## Felis catus GCN1, TOG domain-containing protein

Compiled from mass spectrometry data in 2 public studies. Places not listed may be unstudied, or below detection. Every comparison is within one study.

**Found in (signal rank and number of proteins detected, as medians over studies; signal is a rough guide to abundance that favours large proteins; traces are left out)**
- renal cortex  rank 640 of 2600 (1 study)
- renal medulla  rank 800 of 2400 (1 study)
- connective tissue  rank 1200 of 1800 (1 study)